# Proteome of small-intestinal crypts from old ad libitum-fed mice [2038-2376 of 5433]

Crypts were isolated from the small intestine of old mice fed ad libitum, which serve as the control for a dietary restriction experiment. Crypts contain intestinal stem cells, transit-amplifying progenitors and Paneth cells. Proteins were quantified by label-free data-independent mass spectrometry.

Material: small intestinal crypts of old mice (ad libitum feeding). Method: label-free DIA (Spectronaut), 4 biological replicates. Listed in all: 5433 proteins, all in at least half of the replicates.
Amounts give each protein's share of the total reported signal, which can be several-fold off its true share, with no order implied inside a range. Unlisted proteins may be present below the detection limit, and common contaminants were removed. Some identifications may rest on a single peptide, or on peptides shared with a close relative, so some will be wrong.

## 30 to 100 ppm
* Abcb7 Iron-sulfur clusters transporter ABCB7, mitochondrial [Q61102]
* Abcg5 ATP-binding cassette sub-family G member 5 [Q99PE8]
* Abhd12 Lysophosphatidylserine lipase ABHD12 [Q99LR1]
* Abhd6 Monoacylglycerol lipase ABHD6 [Q8R2Y0]
* Acbd3 Golgi resident protein GCP60 [Q8BMP6]
* Acot9 Acyl-coenzyme A thioesterase 9, mitochondrial [Q9R0X4]
* Adamts5 A disintegrin and metalloproteinase with thrombospondin motifs 5 [Q9R001]
* Adk Adenosine kinase [P55264]
* Afg1l AFG1-like ATPase [Q3V384]
* Aga N(4)-(beta-N-acetylglucosaminyl)-L-asparaginase [Q64191]
* Agpat3 1-acyl-sn-glycerol-3-phosphate acyltransferase gamma [Q9D517]
* Ahsg Alpha-2-HS-glycoprotein [P29699]
* Aifm2 Ferroptosis suppressor protein 1 [Q8BUE4]
* Aimp2 Aminoacyl tRNA synthase complex-interacting multifunctional protein 2 [Q8R010]
* Alcam CD166 antigen [Q61490]
* Amdhd2 N-acetylglucosamine-6-phosphate deacetylase [Q8JZV7]
* Ap1g1 AP-1 complex subunit gamma-1 [P22892]
* Ap1g2 AP-1 complex subunit gamma-like 2 [O88512]
* Ap2a2 AP-2 complex subunit alpha-2 [P17427]
* Apeh Acylamino-acid-releasing enzyme [Q8R146]
* Apoa2 Apolipoprotein A-II [P09813]
* Arfgap3 ADP-ribosylation factor GTPase-activating protein 3 [Q9D8S3]
* Arhgap12 Rho GTPase-activating protein 12 [Q8C0D4]
* Arhgef18 Rho guanine nucleotide exchange factor 18 [Q6P9R4]
* Asl Argininosuccinate lyase [Q91YI0]
* Atl3 Atlastin-3 [Q91YH5]
* Atp6v0c V-type proton ATPase 16 kDa proteolipid subunit c [P63082]
* Atp6v1g1 V-type proton ATPase subunit G 1 [Q9CR51]
* Atxn7l3b Ataxin-7-like protein 3B [Q3UD01]
* Aurkaip1 Small ribosomal subunit protein mS38 [Q9DCJ7]
* Bag1 BAG family molecular chaperone regulator 1 [Q60739]
* Bak1 Bcl-2 homologous antagonist/killer [O08734]
* Bcas2 Pre-mRNA-splicing factor SPF27 [Q9D287]
* Bckdha 2-oxoisovalerate dehydrogenase subunit alpha, mitochondrial [P50136]
* Bcs1l Mitochondrial chaperone BCS1 [Q9CZP5]
* Bloc1s1 Biogenesis of lysosome-related organelles complex 1 subunit 1 [O55102]
* Blvrb Flavin reductase (NADPH) [Q923D2]
* Bola1 BolA-like protein 1 [Q9D8S9]
* Brix1 Ribosome biogenesis protein BRX1 homolog [Q9DCA5]
* Bud23 18S rRNA (guanine-N(7))-methyltransferase [Q9CY21]
* C1galt1 Glycoprotein-N-acetylgalactosamine 3-beta-galactosyltransferase 1 [Q9JJ06]
* Ca9 Carbonic anhydrase 9 [Q8VHB5]
* Cant1 Soluble calcium-activated nucleotidase 1 [Q8VCF1]
* Cbr4 3-oxoacyl-[acyl-carrier-protein] reductase [Q91VT4]
* Ccdc51 Mitochondrial potassium channel [Q3URS9]
* Cd38 ADP-ribosyl cyclase/cyclic ADP-ribose hydrolase 1 [P56528]
* Cd82 CD82 antigen [P40237]
* Cdipt CDP-diacylglycerol--inositol 3-phosphatidyltransferase [Q8VDP6]
* Cdk1 Cyclin-dependent kinase 1 [P11440]
* Cdk11b Cyclin-dependent kinase 11B [P24788]
* Ceacam1 Cell adhesion molecule CEACAM1 [P31809]
* Cebpz CCAAT/enhancer-binding protein zeta [P53569]
* Ces1e Carboxylesterase 1E [Q64176]
* Chchd1 Small ribosomal subunit protein mS37 [Q9CQA6]
* Cherp Calcium homeostasis endoplasmic reticulum protein [Q8CGZ0]
* Chmp1a Charged multivesicular body protein 1a [Q921W0]
* Chordc1 Cysteine and histidine-rich domain-containing protein 1 [Q9D1P4]
* Chpt1 Cholinephosphotransferase 1 [Q8C025]
* Cib1 Calcium and integrin-binding protein 1 [Q9Z0F4]
* Clps Colipase [Q9CQC2]
* Copg2 Coatomer subunit gamma-2 [Q9QXK3]
* Cops2 COP9 signalosome complex subunit 2 [P61202]
* Coq3 Ubiquinone biosynthesis O-methyltransferase, mitochondrial [Q8BMS4]
* Coq4 Ubiquinone biosynthesis protein COQ4 homolog, mitochondrial [Q8BGB8]
* Coro7 Coronin-7 [Q9D2V7]
* Cpsf2 Cleavage and polyadenylation specificity factor subunit 2 [O35218]
* Csad Cysteine sulfinic acid decarboxylase [Q9DBE0]
* Csrp2 Cysteine and glycine-rich protein 2 [P97314]
* Cstb Cystatin-B [Q62426]
* Ctbp1 C-terminal-binding protein 1 [O88712]
* Ctnnbl1 Beta-catenin-like protein 1 [Q9CWL8]
* Cyp2b19 Cytochrome P450 2B19 [O55071]
* Cyp2c37 Cytochrome P450 2C37 [P56654]
* Cyp2c40 Cytochrome P450 2C40 [P56657]
* Cyp2s1 Cytochrome P450 2S1 [Q9DBX6]
* Daam1 Disheveled-associated activator of morphogenesis 1 [Q8BPM0]
* Dctn1 Dynactin subunit 1 [O08788]
* Ddx19a ATP-dependent RNA helicase DDX19A [Q61655]
* Ddx3y ATP-dependent RNA helicase DDX3Y [Q62095]
* Ddx6 Probable ATP-dependent RNA helicase DDX6 [P54823]
* Defa26 Alpha-defensin 26 [Q3L180]
* Dnajc19 Mitochondrial import inner membrane translocase subunit TIM14 [Q9CQV7]
* Dnajc30 DnaJ homolog subfamily C member 30, mitochondrial [P59041]
* Dnajc7 DnaJ homolog subfamily C member 7 [Q9QYI3]
* Dnajc8 DnaJ homolog subfamily C member 8 [Q6NZB0]
* Dnajc9 DnaJ homolog subfamily C member 9 [Q91WN1]
* Dnm3 Dynamin-3 [Q8BZ98]
* Dock11 Dedicator of cytokinesis protein 11 [A2AF47]
* Dpm3 Dolichol-phosphate mannosyltransferase subunit 3 [Q9D1Q4]
* Echdc1 Ethylmalonyl-CoA decarboxylase [Q9D9V3]
* Ecpas Proteasome adapter and scaffold protein ECM29 [Q6PDI5]
* Ecsit Evolutionarily conserved signaling intermediate in Toll pathway, mitochondrial [Q9QZH6]
* Edc4 Enhancer of mRNA-decapping protein 4 [Q3UJB9]
* Efnb1 Ephrin-B1 [P52795]
* Ehd1 EH domain-containing protein 1 [Q9WVK4]
* Eif2b5 Translation initiation factor eIF2B subunit epsilon [Q8CHW4]
* Eif4g2 Eukaryotic translation initiation factor 4 gamma 2 [Q62448]
* Eif5b Eukaryotic translation initiation factor 5B [Q05D44]
* Elovl7 Very long chain fatty acid elongase 7 [Q9D2Y9]
* Emc2 ER membrane protein complex subunit 2 [Q9CRD2]
* Emc7 Endoplasmic reticulum membrane protein complex subunit 7 [Q9EP72]
* Emg1 Ribosomal RNA small subunit methyltransferase NEP1 [O35130]
* Engase Cytosolic endo-beta-N-acetylglucosaminidase [Q8BX80]
* Enpp3 Ectonucleotide pyrophosphatase/phosphodiesterase family member 3 [Q6DYE8]
* Epb41l2 Band 4.1-like protein 2 [O70318]
* Erg28 Ergosterol biosynthetic protein 28 homolog [Q9ERY9]
* Ergic3 Endoplasmic reticulum-Golgi intermediate compartment protein 3 [Q9CQE7]
* Exosc4 Exosome complex component RRP41 [Q921I9]
* Exosc6 Exosome complex component MTR3 [Q8BTW3]
* Fam20b Glycosaminoglycan xylosylkinase [Q8VCS3]
* Fam210a Protein FAM210A [Q8BGY7]
* Farp2 FERM, ARHGEF and pleckstrin domain-containing protein 2 [Q91VS8]
* Fblim1 Filamin-binding LIM protein 1 [Q71FD7]
* Fbp1 Fructose-1,6-bisphosphatase 1 [Q9QXD6]
* Fbxo22 F-box only protein 22 [Q78JE5]
* Fdps Farnesyl pyrophosphate synthase [Q920E5]
* Fmc1 Protein FMC1 homolog [Q9CR13]
* Fnbp1l Formin-binding protein 1-like [Q8K012]
* Frg1 Protein FRG1 [P97376]
* Fuca1 Tissue alpha-L-fucosidase [Q99LJ1]
* Fuom Fucose mutarotase [Q8R2K1]
* Fxn Frataxin, mitochondrial [O35943]
* Fxr2 RNA-binding protein FXR2 [Q9WVR4]
* Galk2 N-acetylgalactosamine kinase [Q68FH4]
* Galnt3 Polypeptide N-acetylgalactosaminyltransferase 3 [P70419]
* Gatad2a Transcriptional repressor p66 alpha [Q8CHY6]
* Gba1 Lysosomal acid glucosylceramidase [P17439]
* Gclm Glutamate--cysteine ligase regulatory subunit [O09172]
* Get3 ATPase GET3 [O54984]
* Gfm2 Ribosome-releasing factor 2, mitochondrial [Q8R2Q4]
* Gk Glycerol kinase [Q64516]
* Gnas Guanine nucleotide-binding protein G(s) subunit alpha isoforms short [P63094]
* Gne Bifunctional UDP-N-acetylglucosamine 2-epimerase/N-acetylmannosamine kinase [Q91WG8]
* Gns N-acetylglucosamine-6-sulfatase [Q8BFR4]
* Gosr1 Golgi SNAP receptor complex member 1 [O88630]
* Gpat3 Glycerol-3-phosphate acyltransferase 3 [Q8C0N2]
* Gpr39 G-protein coupled receptor 39 [Q5U431]
* Gstt2 Glutathione S-transferase theta-2 [Q61133]
* Gtpbp4 GTP-binding protein 4 [Q99ME9]
* Hagh Hydroxyacylglutathione hydrolase, mitochondrial [Q99KB8]
* Hexa Beta-hexosaminidase subunit alpha [P29416]
* Hip1r Huntingtin-interacting protein 1-related protein [Q9JKY5]
* Hmgcs2 Hydroxymethylglutaryl-CoA synthase, mitochondrial [P54869]
* Hnrnpll Heterogeneous nuclear ribonucleoprotein L-like [Q921F4]
* Hpgd 15-hydroxyprostaglandin dehydrogenase [NAD(+)] [Q8VCC1]
* Hsd17b6 17-beta-hydroxysteroid dehydrogenase type 6 [Q9R092]
* Hspa4l Heat shock 70 kDa protein 4L [P48722]
* Htatip2 Protein HTATIP2 [Q9Z2G9]
* Iah1 Isoamyl acetate-hydrolyzing esterase 1 homolog [Q9DB29]
* Ifitm2 Interferon-induced transmembrane protein 2 [Q99J93]
* Igf2bp2 Insulin-like growth factor 2 mRNA-binding protein 2 [Q5SF07]
* Igkv6-17 Immunoglobulin kappa chain variable 6-17 [P01633]
* Ik Protein Red [Q9Z1M8]
* Isoc2a Isochorismatase domain-containing protein 2A [P85094]
* Ivns1abp Influenza virus NS1A-binding protein homolog [Q920Q8]
* Iyd Iodotyrosine deiodinase 1 [Q9DCX8]
* Kctd12 BTB/POZ domain-containing protein KCTD12 [Q6WVG3]
* Kif11 Kinesin-like protein KIF11 [Q6P9P6]
* Klc4 Kinesin light chain 4 [Q9DBS5]
* Kpna2 Importin subunit alpha-1 [P52293]
* Ktn1 Kinectin [Q61595]
* Lamtor3 Ragulator complex protein LAMTOR3 [O88653]
* Lamtor4 Ragulator complex protein LAMTOR4 [Q8CF66]
* Ldlr Low-density lipoprotein receptor [P35951]
* Lig1 DNA ligase 1 [P37913]
* Lonp2 Lon protease homolog 2, peroxisomal [Q9DBN5]
* Lsr Lipolysis-stimulated lipoprotein receptor [Q99KG5]
* Luc7l Putative RNA-binding protein Luc7-like 1 [Q9CYI4]
* Lyn Tyrosine-protein kinase Lyn [P25911]
* Lzic Protein LZIC [Q8K3C3]
* Man1a1 Mannosyl-oligosaccharide 1,2-alpha-mannosidase IA [P45700]
* Mapk1ip1l MAPK-interacting and spindle-stabilizing protein-like [Q8BH93]
* Mapkapk5 MAP kinase-activated protein kinase 5 [O54992]
* Mavs Mitochondrial antiviral-signaling protein [Q8VCF0]
* Med19 Mediator of RNA polymerase II transcription subunit 19 [Q8C1S0]
* Mia3 Transport and Golgi organization protein 1 homolog [Q8BI84]
* Mlkl Mixed lineage kinase domain-like protein [Q9D2Y4]
* Mmgt1 ER membrane protein complex subunit 5 [Q8K273]
* Mob1a MOB kinase activator 1A [Q921Y0]
* Mpi Mannose-6-phosphate isomerase [Q924M7]
* Mprip Myosin phosphatase Rho-interacting protein [P97434]
* Mpst 3-mercaptopyruvate sulfurtransferase [Q99J99]
* Mri1 Methylthioribose-1-phosphate isomerase [Q9CQT1]
* Mrpl2 Large ribosomal subunit protein uL2m [Q9D773]
* Mrpl50 Large ribosomal subunit protein mL50 [Q8VDT9]
* Mrpl9 Large ribosomal subunit protein bL9m [Q99N94]
* Mrps18b Small ribosomal subunit protein mS40 [Q99N84]
* Mrps35 Small ribosomal subunit protein mS35 [Q8BJZ4]
* Mrps7 Small ribosomal subunit protein uS7m [Q80X85]
* Mt1 Metallothionein-1 [P02802]
* Myo18a Unconventional myosin-XVIIIa [Q9JMH9]
* Naa15 N-alpha-acetyltransferase 15, NatA auxiliary subunit [Q80UM3]
* Naxd ATP-dependent (S)-NAD(P)H-hydrate dehydratase [Q9CZ42]
* Ncbp1 Nuclear cap-binding protein subunit 1 [Q3UYV9]
* Ndufa3 NADH dehydrogenase [ubiquinone] 1 alpha subcomplex subunit 3 [Q9CQ91]
* Nedd4 E3 ubiquitin-protein ligase NEDD4 [P46935]
* Nedd8 Ubiquitin-like protein NEDD8 [P29595]
* Nfs1 Cysteine desulfurase [Q9Z1J3]
* Nhp2 H/ACA ribonucleoprotein complex subunit 2 [Q9CRB2]
* Nit1 Deaminated glutathione amidase [Q8VDK1]
* Nlrp6 NACHT, LRR and PYD domains-containing protein 6 [Q91WS2]
* Nmi N-myc-interactor [O35309]
* Nol7 U3 small nucleolar RNA-associated protein NOL7 [Q9D7Z3]
* Nop2 28S rRNA (cytosine-C(5))-methyltransferase [Q922K7]
* Nptn Neuroplastin [P97300]
* Nqo1 NAD(P)H dehydrogenase [quinone] 1 [Q64669]
* Nucb2 Nucleobindin-2 [P81117]
* Nudt19 Acyl-coenzyme A diphosphatase NUDT19 [P11930]
* Numbl Numb-like protein [O08919]
* Nup35 Nucleoporin NUP35 [Q8R4R6]
* Nup43 Nucleoporin Nup43 [P59235]
* Nup88 Nuclear pore complex protein Nup88 [Q8CEC0]
* Nusap1 Nucleolar and spindle-associated protein 1 [Q9ERH4]
* Nxf1 Nuclear RNA export factor 1 [Q99JX7]
* Ostf1 Osteoclast-stimulating factor 1 [Q62422]
* P01648 Ig kappa chain V-V region HP 91A3
* P01680 Ig kappa chain V-IV region S107B
* Pabir2/Pabir1 PABIR family member 2 [Q6NZE7]
* Paf1 RNA polymerase II-associated factor 1 homolog [Q8K2T8]
* Pbld2 Phenazine biosynthesis-like domain-containing protein 2 [Q9CXN7]
* Pcyt1a Choline-phosphate cytidylyltransferase A [P49586]
* Pdcd10 Programmed cell death protein 10 [Q8VE70]
* Pdk2 [Pyruvate dehydrogenase (acetyl-transferring)] kinase isozyme 2, mitochondrial [Q9JK42]
* Pds5b Sister chromatid cohesion protein PDS5 homolog B [Q4VA53]
* Pdzd11 PDZ domain-containing protein 11 [Q9CZG9]
* Pet100 Protein PET100 homolog, mitochondrial [P0DJE0]
* Pfdn5 Prefoldin subunit 5 [Q9WU28]
* Phpt1 14 kDa phosphohistidine phosphatase [Q9DAK9]
* Pigu GPI-anchor transamidase component PIGU [Q8K358]
* Plekha6 Pleckstrin homology domain-containing family A member 6 [Q7TQG1]
* Plekha7 Pleckstrin homology domain-containing family A member 7 [Q3UIL6]
* Plk1 Serine/threonine-protein kinase PLK1 [Q07832]
* Pm20d1 N-fatty-acyl-amino acid synthase/hydrolase PM20D1 [Q8C165]
* Pnn Pinin [O35691]
* Polr1h DNA-directed RNA polymerase I subunit RPA12 [Q791N7]
* Polr2l DNA-directed RNA polymerases I, II, and III subunit RPABC5 [P62876]
* Ppme1 Protein phosphatase methylesterase 1 [Q8BVQ5]
* Ppp2r5e Serine/threonine-protein phosphatase 2A 56 kDa regulatory subunit epsilon isoform [Q61151]
* Prkacb cAMP-dependent protein kinase catalytic subunit beta [P68181]
* Prp4k Serine/threonine-protein kinase PRP4 homolog [Q61136]
* Prpf3 U4/U6 small nuclear ribonucleoprotein Prp3 [Q922U1]
* Prpf4 U4/U6 small nuclear ribonucleoprotein Prp4 [Q9DAW6]
* Prps1 Ribose-phosphate pyrophosphokinase 1 [Q9D7G0]
* Prps2 Ribose-phosphate pyrophosphokinase 2 [Q9CS42]
* Prrc2c Protein PRRC2C [Q3TLH4]
* Psip1 PC4 and SFRS1-interacting protein [Q99JF8]
* Psmg2 Proteasome assembly chaperone 2 [Q9EST4]
* Ptgfrn Prostaglandin F2 receptor negative regulator [Q9WV91]
* Ptgr2 Prostaglandin reductase 2 [Q8VDQ1]
* Ptgr3 Prostaglandin reductase-3 [Q8BGC4]
* Pycr1 Pyrroline-5-carboxylate reductase 1, mitochondrial [Q922W5]
* Pygb Glycogen phosphorylase, brain form [Q8CI94]
* Rab17 Ras-related protein Rab-17 [P35292]
* Rab3gap1 Rab3 GTPase-activating protein catalytic subunit [Q80UJ7]
* Rae1 mRNA export factor [Q8C570]
* Rars2 Probable arginine--tRNA ligase, mitochondrial [Q3U186]
* Rbm17 Splicing factor 45 [Q8JZX4]
* Rbm22 Pre-mRNA-splicing factor RBM22 [Q8BHS3]
* Rfc2 Replication factor C subunit 2 [Q9WUK4]
* Rfc4 Replication factor C subunit 4 [Q99J62]
* Rhot2 Mitochondrial Rho GTPase 2 [Q8JZN7]
* Rpa2 Replication protein A 32 kDa subunit [Q62193]
* Rpl7l1 Large ribosomal subunit protein uL30-like 1 [Q9D8M4]
* Rragc Ras-related GTP-binding protein C [Q99K70]
* Rrm1 Ribonucleoside-diphosphate reductase large subunit [P07742]
* Rrp9 U3 small nucleolar RNA-interacting protein 2 [Q91WM3]
* Rrs1 Ribosome biogenesis regulatory protein homolog [Q9CYH6]
* Sars2 Serine--tRNA ligase, mitochondrial [Q9JJL8]
* Sart1 U4/U6.U5 tri-snRNP-associated protein 1 [Q9Z315]
* Scarb2 Lysosome membrane protein 2 [O35114]
* Sec11c Signal peptidase complex catalytic subunit SEC11C [Q9D8V7]
* Sepsecs O-phosphoseryl-tRNA(Sec) selenium transferase [Q6P6M7]
* Serpina1b Alpha-1-antitrypsin 1-2 [P22599]
* Sh3pxd2a SH3 and PX domain-containing protein 2A [O89032]
* Siae Sialate O-acetylesterase [P70665]
* Skic8 Superkiller complex protein 8 [Q9ERF3]
* Slc30a7 Zinc transporter 7 [Q9JKN1]
* Slc35a2 UDP-galactose translocator [Q9R0M8]
* Slc39a11 Zinc transporter ZIP11 [Q8BWY7]
* Slc3a1 Amino acid transporter heavy chain SLC3A1 [Q91WV7]
* Slc44a1 Choline transporter-like protein 1 [Q6X893]
* Slc5a4a Solute carrier family 5 member 4A [Q9ET37]
* Slc7a8 Large neutral amino acids transporter small subunit 2 [Q9QXW9]
* Slmap Sarcolemmal membrane-associated protein [Q3URD3]
* Smarce1 SWI/SNF-related matrix-associated actin-dependent regulator of chromatin subfamily E member 1 [O54941]
* Smc4 Structural maintenance of chromosomes protein 4 [Q8CG47]
* Snrpb2 U2 small nuclear ribonucleoprotein B'' [Q9CQI7]
* Snrpc U1 small nuclear ribonucleoprotein C [Q62241]
* Snx12 Sorting nexin-12 [O70493]
* Snx4 Sorting nexin-4 [Q91YJ2]
* Snx6 Sorting nexin-6 [Q6P8X1]
* Sort1 Sortilin [Q6PHU5]
* Srpk1 SRSF protein kinase 1 [O70551]
* Srpra Signal recognition particle receptor subunit alpha [Q9DBG7]
* Stim1 Stromal interaction molecule 1 [P70302]
* Stk24 Serine/threonine-protein kinase 24 [Q99KH8]
* Stx4 Syntaxin-4 [P70452]
* Stx5 Syntaxin-5 [Q8K1E0]
* Stxbp3 Syntaxin-binding protein 3 [Q60770]
* Supt5h Transcription elongation factor SPT5 [O55201]
* Syne3 Nesprin-3 [Q4FZC9]
* Taco1 Translational activator of cytochrome c oxidase 1 [Q8K0Z7]
* Tbl2 Transducin beta-like protein 2 [Q9R099]
* Tcea1 Transcription elongation factor A protein 1 [P10711]
* Tgoln1 Trans-Golgi network integral membrane protein 1 [Q62313]
* Thoc7 THO complex subunit 7 homolog [Q7TMY4]
* Thop1 Thimet oligopeptidase [Q8C1A5]
* Timm23 Mitochondrial import inner membrane translocase subunit Tim23 [Q9WTQ8]
* Tjp1 Tight junction protein 1 [P39447]
* Tma7 Translation machinery-associated protein 7 [Q8K003]
* Tmbim6 Bax inhibitor 1 [Q9D2C7]
* Tmed3 Transmembrane emp24 domain-containing protein 3 [Q78IS1]
* Tmem135 Transmembrane protein 135 [Q9CYV5]
* Tmem230 Transmembrane protein 230 [Q8CIB6]
* Tollip Toll-interacting protein [Q9QZ06]
* Tomm5 Mitochondrial import receptor subunit TOM5 homolog [B1AXP6]
* Topbp1 DNA topoisomerase 2-binding protein 1 [Q6ZQF0]
* Tpd52l2 Tumor protein D54 [Q9CYZ2]
* Tpp2 Tripeptidyl-peptidase 2 [Q64514]
* Tradd Tumor necrosis factor receptor type 1-associated DEATH domain protein [Q3U0V2]
* Tsn Translin [Q62348]
* Tspan3 Tetraspanin-3 [Q9QY33]
* Ubfd1 Ubiquitin domain-containing protein UBFD1 [Q78JW9]
* Ubqln1 Ubiquilin-1 [Q8R317]
* Uchl5 Ubiquitin carboxyl-terminal hydrolase isozyme L5 [Q9WUP7]
* Ufc1 Ubiquitin-fold modifier-conjugating enzyme 1 [Q9CR09]
* Ufsp2 Ufm1-specific protease 2 [Q99K23]
* Unc5cl UNC5C-like protein [Q6R653]
* Upp1 Uridine phosphorylase 1 [P52624]
* Uqcc3 Ubiquinol-cytochrome-c reductase complex assembly factor 3 [Q8K2T4]
* Urod Uroporphyrinogen decarboxylase [P70697]
* Usp39 Ubiquitin carboxyl-terminal hydrolase 39 [Q3TIX9]
* Vrk1 Serine/threonine-protein kinase VRK1 [Q80X41]
* Vti1b Vesicle transport through interaction with t-SNAREs homolog 1B [O88384]
* Wdr18 WD repeat-containing protein 18 [Q4VBE8]
* Wdr5 WD repeat-containing protein 5 [P61965]
* Xpo1 Exportin-1 [Q6P5F9]
* Zc3h14 Zinc finger CCCH domain-containing protein 14 [Q8BJ05]
* Zc3hav1 Zinc finger CCCH-type antiviral protein 1 [Q3UPF5]